== NACC1 – Nucleus accumbens-associated protein 1, Homo sapiens (entries 1 to 270 of 541) ==

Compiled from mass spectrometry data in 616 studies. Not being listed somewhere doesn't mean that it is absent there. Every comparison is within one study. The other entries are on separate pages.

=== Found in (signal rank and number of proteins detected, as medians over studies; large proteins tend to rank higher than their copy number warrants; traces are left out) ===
• LPS141 cells: rank 540 of 6600 (1 study)
• aortic endothelial cells: rank 1100 of 8600 (1 study)
• brain endothelial cells: rank 1200 of 8500 (1 study)
• lung endothelial cells: rank 1200 of 8500 (1 study)
• cardiac endothelial cells: rank 1200 of 8400 (1 study)
• OPM-2 cells: rank 1200 of 8100 (1 study)
• hESC-derived organoids: rank 1100 of 7200 (1 study)
• trophectoderm-like cells: rank 1300 of 8600 (1 study)
• kidney endothelial cells: rank 1300 of 8500 (1 study)
• liver endothelial cells: rank 1400 of 8400 (1 study)
• iPSC-derived cardiomyocyte differentiation culture: rank 980 of 4400 (1 study)
• iPS cells: rank 880 of 3400 (5 studies, 810 to 1300)
• pluripotent stem cells: rank 1100 of 5600 (1 study)
• blood outgrowth endothelial cells: rank 1400 of 8300 (1 study)
• LP-1 cells: rank 1600 of 8100 (1 study)
• NT2 cells: rank 1400 of 6100 (2 studies, 1100 to 1700)
• embryonic stem cells: rank 1500 of 7200 (5 studies, 670 to 1700)
• soleus muscle: rank 1400 of 5800 (1 study)
• NT2-D1 cells: rank 1300 of 4800 (1 study)
• Flp-In T-REx 293 cells: rank 1700 of 8300 (1 study)
• D283 Med cells: rank 1800 of 9600 (1 study)
• EA.hy926 cells: rank 1700 of 7900 (2 studies, 1400 to 2000)
• melanoma cells: rank 1700 of 7400 (1 study)
• H9 embryonic stem cells: rank 1400 of 4600 (1 study)
• stem cell-derived cerebral organoids: rank 1600 of 5600 (1 study)
• naive pluripotent stem cells: rank 1400 of 4300 (1 study)
• IGROV1 cells: rank 1500 of 5200 (1 study)
• osteosarcoma cells: rank 1800 of 7100 (1 study)
• neural progenitor cells: rank 1900 of 7300 (3 studies, 1700 to 2600)
• induced pluripotent stem cells: rank 1900 of 7200 (19 studies, middle half 1400 to 2400)
• NCI-H23 cells: rank 1600 of 5400 (2 studies, 1400 to 1800)
• ovarian clear cell carcinoma cells: rank 1700 of 6100 (1 study)
• mammary xenograft tumor (Homo sapiens with Mus musculus): rank 2000 of 8100 (1 study)
• SK-BR-3 cells: rank 1700 of 5700 (2 studies, 1000 to 2400)
• MD55A3 cells: rank 2000 of 7700 (1 study)
• LS174T cells: rank 1600 of 4700 (2 studies, 1300 to 1900)
• PNT1A cells: rank 1800 of 5300 (1 study)
• TIG-3 cells: rank 2000 of 6700 (1 study)
• LX-2 cells: rank 2100 of 7300 (2 studies, 2000 to 2200)
• PC-3 cells: rank 2000 of 6600 (8 studies, middle half 1700 to 2300)
• EBC-1 cells: rank 2100 of 7100 (1 study)
• 1321N1 cells: rank 2600 of 11000 (1 study)
• medulloblastoma tumor: rank 2300 of 8300 (1 study)
• OVSAHO cells: rank 1800 of 5000 (1 study)
• MEL202 R625G-DEG cells: rank 2300 of 7900 (1 study)
• iPSC-derived neuronal cells: rank 2300 of 7600 (1 study)
• A2780 cells: rank 2200 of 7300 (3 studies, 2000 to 3000)
• 2102Ep cells: rank 1500 of 3200 (1 study)
• LGG275 astrocytoma cells: rank 2000 of 5300 (1 study)
• HL-60 cells: rank 2000 of 5600 (2 studies, 1800 to 2300)
• LNCaP cells: rank 2100 of 6100 (6 studies, 1700 to 3200)
• LNCaP AI cells: rank 2300 of 6700 (1 study)
• LM2 cells: rank 2400 of 7400 (1 study)
• CaOV3 cells: rank 2000 of 5000 (1 study)
• MDA-MB-468 cells: rank 2200 of 6200 (4 studies, 2000 to 2900)
• KM12C cells: rank 2300 of 6800 (1 study)
• neural stem cells: rank 2600 of 8400 (2 studies, 2400 to 2800)
• HCT-15 cells: rank 2200 of 5900 (2 studies, 1900 to 2500)
• NCI-H2030 cells: rank 2100 of 5600 (2 studies, 1000 to 3300)
• 1BR3-hTERT cells: rank 2500 of 7400 (1 study)
• hTERT RPE-1 cells: rank 2500 of 7800 (2 studies, 1600 to 3500)
• NCI-H929 cells: rank 2700 of 8500 (1 study)
• KYSE-270 cells: rank 2600 of 8300 (1 study)
• NB1 cells: rank 2700 of 8300 (2 studies, 2600 to 2800)
• MFM223 and MDA-MB-231 cells: rank 2400 of 6900 (1 study)
• foreskin fibroblasts: rank 2800 of 9000 (1 study)
• HEK293 Flp-In cells: rank 2700 of 8400 (1 study)
• colon organoids: rank 2600 of 7500 (1 study)
• iPSC-derived cardiomyocytes: rank 2300 of 6200 (5 studies, 940 to 4000)
• MM.1S cells: rank 2500 of 6800 (5 studies, 1600 to 3100)
• NCI-H1975 cells: rank 2600 of 7900 (1 study)
• NALM-6 cells: rank 2700 of 8100 (1 study)
• giant cell tumor of bone cells: rank 2500 of 7000 (1 study)
• HT-1080 cells: rank 2800 of 8500 (2 studies, 2600 to 2900)
• DLD-1 cells: rank 2700 of 7800 (4 studies, 2100 to 4300)
• A-498 cells: rank 2200 of 5300 (2 studies, 1900 to 2500)
• pancreatic cancer cells: rank 2500 of 7000 (2 studies, 1500 to 3500)
• mammary epithelial and breast cancer cell lines: rank 2000 of 4300 (1 study)
• 22Rv1 cells: rank 2200 of 5200 (7 studies, 1800 to 3000)
• iPSC-derived neurons: rank 2600 of 7500 (4 studies, 1800 to 3800)
• dentate gyrus: rank 2100 of 4900 (1 study)
• iPSC-derived cardiac cells: rank 2600 of 6800 (1 study)
• bone marrow mesenchymal stem cells: rank 2600 of 7100 (1 study)
• AC16 cells: rank 2500 of 6500 (2 studies, 2200 to 2800)
• cervical squamous cell carcinoma cells: rank 2500 of 6300 (1 study)
• SU.86.86 cells: rank 2800 of 7900 (1 study)
• TEX cells: rank 2600 of 6800 (1 study)
• fibroblasts (Homo sapiens with Murine respirovirus): rank 2700 of 7300 (1 study)
• Mast97 cells: rank 2900 of 8700 (1 study)
• A431 cells: rank 2800 of 8000 (2 studies, 2500 to 3100)
• SeAx cells: rank 1800 of 3500 (1 study)
• HUVEC: rank 2700 of 7500 (4 studies, 1200 to 4600)
• MCF-7 cells: rank 2300 of 5000 (25 studies, middle half 1800 to 2500)
• lymphoma cell lines: rank 3100 of 9100 (1 study)
• prostate cancer organoids: rank 2700 of 7100 (1 study)
• iPSC-derived podocytes: rank 1900 of 3400 (1 study)
• Merkel cell carcinoma xenograft tumor (Homo sapiens with Mus musculus): rank 3300 of 11000 (1 study)
• GP2d cells: rank 2500 of 6200 (1 study)
• CD8+ CAR-T cells: rank 2600 of 6400 (1 study)
• T cells: rank 2100 of 4200 (4 studies, 2000 to 2700)
• RKO cells: rank 2500 of 6100 (6 studies, 2200 to 3200)
• aortic smooth muscle cells: rank 2400 of 5300 (1 study)
• OV81.2 cells: rank 2800 of 7200 (1 study)
• DKFZ-BT66 cells: rank 2500 of 5700 (1 study)
• OVCAR-8 cells: rank 2500 of 6000 (1 study)
• QBI-293 cells: rank 2700 of 7000 (1 study)
• KM12SM cells: rank 2700 of 6700 (1 study)
• liver sinusoidal endothelial cells: rank 2700 of 6800 (1 study)
• breast tumor: rank 2100 of 4100 (1 study)
• THP-1 macrophages (Homo sapiens with Vaccinia virus): rank 2800 of 7200 (1 study)
• glioma stem cells: rank 3000 of 8500 (2 studies, 3000 to 3100)
• dermal fibroblasts: rank 2500 of 5900 (3 studies, 1200 to 3100)
• U1 cells (Homo sapiens with Human immunodeficiency virus 1): rank 2700 of 6400 (1 study)
• T-REx-293 cells: rank 2800 of 7100 (2 studies, 2500 to 3100)
• granulosa cells: rank 2500 of 5700 (1 study)
• LS180 cells: rank 3500 of 11000 (1 study)
• HaCaT cells: rank 3200 of 9000 (2 studies, 2500 to 3800)
• H1299 cells: rank 2600 of 5900 (2 studies, 2300 to 2800)
• A549 cells (Homo sapiens with Influenza A virus): rank 3100 of 8800 (2 studies, 2600 to 3700)
• A375 cells: rank 2600 of 6200 (10 studies, middle half 2100 to 2800)
• MIA PaCa-2 cells: rank 2600 of 6100 (8 studies, middle half 2500 to 2900)
• epithelial cells: rank 1800 of 2900 (1 study)
• Caco-2 cells: rank 2800 of 7100 (2 studies, 1100 to 4500)
• SW480 cells: rank 2800 of 6900 (7 studies, 2300 to 3900)
• skin-derived mast cells: rank 2100 of 4100 (1 study)
• MV4-11 cells: rank 2800 of 7000 (4 studies, 2200 to 3800)
• activated CD4+ T cells: rank 2000 of 3400 (1 study)
• SCC-25 cells: rank 1900 of 3300 (1 study)
• vertebra bone marrow: rank 2500 of 5400 (1 study)
• SEM cells: rank 3100 of 8100 (1 study)
• ES-2 cells: rank 2400 of 4800 (1 study)
• U-87 MG cells: rank 3000 of 7900 (2 studies, 2700 to 3300)
• MAST109 cells: rank 3200 of 8700 (1 study)
• KM12 cells: rank 2800 of 6700 (1 study)
• osteoblasts: rank 2900 of 7100 (1 study)
• RC-K8 cells: rank 3000 of 7800 (1 study)
• JJN-3 cells: rank 3100 of 8400 (1 study)
• OE33 cells: rank 2600 of 5500 (1 study)
• MNT-1 cells: rank 2600 of 5800 (2 studies, 2400 to 2900)
• iPSC-derived midbrain dopaminergic neurons: rank 2900 of 6800 (2 studies, 1600 to 4100)
• NCI-H292 cells: rank 2700 of 6000 (1 study)
• placenta barrier model: rank 2900 of 7000 (1 study)
• U-937 cells: rank 2800 of 6400 (3 studies, 2500 to 4000)
• SW48 cells: rank 2100 of 3400 (1 study)
• BJ-5ta cells: rank 2800 of 6400 (1 study)
• OVCAR-3 cells: rank 3300 of 8700 (2 studies, 2600 to 4000)
• cultured cancer cells: rank 3300 of 8300 (1 study)
• NCI-H660 cells: rank 3500 of 9500 (1 study)
• DKFZ-BT40 cells: rank 2700 of 5600 (1 study)
• SW620 cells: rank 2900 of 6700 (4 studies, 2300 to 3800)
• colorectal adenoma: rank 2600 of 5200 (2 studies, 1900 to 3300)
• Jurkat cells: rank 2900 of 6500 (13 studies, middle half 2500 to 3500)
• lung adenocarcinoma cells: rank 3000 of 7100 (2 studies, 1800 to 4200)
• medulloblastoma: rank 3200 of 7700 (2 studies, 2300 to 4100)
• fibroblasts: rank 3100 of 7300 (3 studies, 2700 to 3400)
• MDA-MB-231 cells: rank 2900 of 6300 (16 studies, middle half 2500 to 3200)
• SK-OV-3 cells: rank 2400 of 4400 (2 studies, 2300 to 2500)
• mobilized peripheral blood CD34+ cells: rank 3300 of 8300 (1 study)
• SH-SY5Y cells: rank 3200 of 7500 (11 studies, middle half 2700 to 3400)
• Huh7 cells (Homo sapiens with MERS coronavirus): rank 3000 of 6900 (1 study)
• iPSC-derived midbrain progenitor cells: rank 3000 of 6700 (1 study)
• U2OS cells: rank 3100 of 7400 (9 studies, middle half 2600 to 3800)
• jejunal enteroids: rank 3000 of 6700 (1 study)
• OCI-Ly1 cells: rank 3300 of 7900 (1 study)
• BT-549 cells: rank 3100 of 7000 (3 studies, 2800 to 4600)
• H1975 cells: rank 2000 of 3000 (1 study)
• leukemic stem/progenitor cells: rank 3300 of 7800 (1 study)
• K562 cells: rank 2900 of 6200 (19 studies, middle half 2200 to 3500)
• TT cells: rank 3300 of 8100 (1 study)
• thymus: rank 2100 of 3100 (1 study)
• HT-29 cells: rank 3200 of 7500 (5 studies, 2200 to 3500)
• SK-MEL-28 cells: rank 3900 of 11000 (1 study)
• brain microvascular endothelial cells: rank 2700 of 5100 (4 studies, 2400 to 3100)
• HepG2 cells: rank 3100 of 7000 (16 studies, middle half 2500 to 3900)
• pancreas: rank 2900 of 6200 (1 study)
• HEK293 cells: rank 3100 of 7100 (30 studies, middle half 2500 to 3400)
• mesenchymal stem cells: rank 3200 of 7500 (1 study)
• luminal progenitor cells: rank 2900 of 5800 (1 study)
• MDA-MB-231-LM2 cells: rank 2800 of 5600 (1 study)
• T47D cells: rank 2800 of 5700 (4 studies, 2600 to 3000)
• BT-474 cells: rank 2900 of 5800 (4 studies, 2800 to 3100)
• monocyte-derived macrophages: rank 3000 of 6300 (2 studies, 2600 to 3400)
• Huh7 cells: rank 3300 of 7500 (8 studies, middle half 3000 to 3400)
• HFF-1 cells: rank 3200 of 7200 (2 studies, 2900 to 3600)
• Ewing sarcoma xenograft tumors (Homo sapiens with Mus musculus): rank 2800 of 5600 (1 study)
• UM-UC-3 cells: rank 2700 of 5200 (1 study)
• MOLT-4 cells: rank 2800 of 5600 (2 studies, 2200 to 3500)
• Kasumi-1 cells: rank 2700 of 5000 (2 studies, 1600 to 3800)
• MCF10A cells: rank 3200 of 7200 (5 studies, 2900 to 3800)
• ovarian tumor: rank 3300 of 7300 (3 studies, 2500 to 3800)
• H441 cells: rank 3400 of 7700 (2 studies, 2500 to 4200)
• SCC13 cells: rank 2500 of 4400 (1 study)
• THP-1 cells: rank 3000 of 6100 (7 studies, 2600 to 4000)
• BT-20 cells: rank 3400 of 8100 (1 study)
• DAOY cells: rank 3000 of 5900 (2 studies, 2700 to 3200)
• GSC456 glioblastoma stem cells: rank 3200 of 7000 (1 study)
• low-grade serous ovarian carcinoma cell lines: rank 2800 of 5500 (1 study)
• HFFF-TERT fibroblasts (Homo sapiens with Vaccinia virus): rank 3200 of 6900 (2 studies, 2500 to 3900)
• cerebral organoids: rank 3000 of 6100 (4 studies, 1800 to 3100)
• Flp-In 293 cells: rank 3400 of 7700 (1 study)
• HCT116 cells: rank 3000 of 6100 (21 studies, middle half 2600 to 3400)
• Caki-2 cells: rank 2200 of 3300 (1 study)
• stem cell-derived islets: rank 2700 of 4700 (1 study)
• A549 cells: rank 3400 of 7400 (15 studies, middle half 3100 to 3900)
• A431/CCKBR cells: rank 2300 of 3500 (1 study)
• ECRF24 cells: rank 2200 of 3300 (1 study)
• low-grade serous ovarian cancer cells: rank 2300 of 3400 (1 study)
• HAP1 cells: rank 3300 of 7100 (10 studies, middle half 3100 to 3500)
• SK-N-BE(2) cells: rank 3200 of 6600 (2 studies, 2500 to 3800)
• A673 cells: rank 3000 of 5900 (2 studies, 2900 to 3200)
• BeWo b30 cells: rank 2500 of 4000 (1 study)
• DU145 cells: rank 3100 of 6200 (2 studies, 2900 to 3300)
• hematopoietic stem cells: rank 2300 of 3500 (1 study)
• cholangiocytes: rank 3400 of 7500 (1 study)
• patient-derived glioblastoma cells: rank 2500 of 4100 (1 study)
• HEK293T cells: rank 3200 of 6400 (25 studies, middle half 2500 to 3600)
• HFFF-TERT fibroblasts: rank 3300 of 6900 (2 studies, 2700 to 4000)
• endothelial colony forming cells: rank 3600 of 8300 (1 study)
• glioblastoma: rank 3600 of 8300 (2 studies, 3300 to 4000)
• NIH:OVCAR-3 cells: rank 2800 of 4900 (1 study)
• RPMI-8226 cells: rank 3200 of 6200 (2 studies, 3100 to 3200)
• SaOS-2 cells: rank 2900 of 5400 (2 studies, 2200 to 3700)
• A549-ACE2 cells (Homo sapiens with Severe acute respiratory syndrome-related coronavirus): rank 2800 of 4800 (1 study)
• COR-L24 cells: rank 3700 of 8500 (1 study)
• K029A cells: rank 3300 of 6600 (1 study)
• intermediate monocytes: rank 2600 of 4100 (1 study)
• MOLT-16 cells: rank 2300 of 3400 (1 study)
• SK-MEL-239 cells: rank 2800 of 4700 (1 study)
• VL-17A cells: rank 3200 of 6100 (1 study)
• pericytes: rank 3300 of 6500 (1 study)
• SK-MEL-2 cells: rank 3300 of 6600 (1 study)
• transplanted colon organoids: rank 2800 of 4700 (1 study)
• pericytes (Homo sapiens with Human immunodeficiency virus 1 with Severe acute respiratory syndrome coronavirus 2): rank 3300 of 6500 (1 study)
• iPSC-derived microglia: rank 3300 of 6700 (2 studies, 3100 to 3500)
• KBM-7 cells: rank 3500 of 7500 (1 study)
• MRC-5 cells: rank 3100 of 5900 (1 study)
• Huh7 cells (Homo sapiens with Severe acute respiratory syndrome coronavirus 2): rank 3600 of 7600 (1 study)
• WM239A cells: rank 3500 of 7200 (1 study)
• A375R cells: rank 3100 of 5600 (1 study)
• Ewing sarcoma cells: rank 3500 of 7300 (1 study)
• embryoid bodies: rank 3500 of 7200 (1 study)
• MOLM-13 cells: rank 3600 of 7600 (2 studies, 3300 to 3900)
• MRC-5 cells (Homo sapiens with Simian adenovirus Y25 with Severe acute respiratory syndrome coronavirus 2): rank 3200 of 5900 (1 study)
• peripheral blood AML blasts: rank 3100 of 5500 (1 study)
• THP-1 macrophages: rank 3100 of 5500 (3 studies, 2600 to 3400)
• NCI-H1568 cells: rank 3500 of 7200 (1 study)
• IMR-90 cells: rank 3600 of 7500 (1 study)
• ChiPS4 cells: rank 2600 of 3900 (1 study)
• A549 cells (Homo sapiens with Simian adenovirus Y25 with Severe acute respiratory syndrome coronavirus 2): rank 3300 of 6400 (1 study)
• peripheral blood leukemia cells: rank 3100 of 5500 (1 study)
• chronic lymphocytic leukemia cells: rank 2600 of 4000 (2 studies, 2400 to 2900)
• induced neurons: rank 3600 of 7600 (3 studies, 3500 to 4100)
• JeKo-1 cells: rank 3100 of 5500 (1 study)
• MCF7 and T47D cells: rank 3600 of 7400 (1 study)
• U251 cells: rank 3400 of 6600 (2 studies, 3000 to 3800)
• CD34+ hematopoietic stem/progenitor cells: rank 3500 of 7000 (1 study)
• RCC4 cells: rank 3400 of 6300 (1 study)
• pericytes (Homo sapiens with Severe acute respiratory syndrome coronavirus 2): rank 3400 of 6500 (1 study)
• HMC3 cells: rank 3800 of 8100 (2 studies, 2800 to 4900)
• AC16 cells (Homo sapiens with Severe acute respiratory syndrome coronavirus 2): rank 2800 of 4400 (1 study)
• AsPC-1 cells: rank 3500 of 6700 (1 study)
• double-positive cells: rank 3200 of 5800 (1 study)
• KURAMOCHI cells: rank 3000 of 5100 (1 study)
• HPAC cells: rank 3300 of 6100 (1 study)
• PSN1 cells: rank 4000 of 8900 (1 study)
• C-28/I2 cells: rank 2600 of 3800 (1 study)
• OCI-AML2 cells: rank 2800 of 4400 (1 study)
• A549-hACE2 cells (Homo sapiens with Severe acute respiratory syndrome coronavirus 2): rank 3500 of 6700 (1 study)
• cultured breast cell line: rank 3600 of 6900 (1 study)
• JHOC-5 cells: rank 3600 of 6900 (2 studies, 3100 to 4000)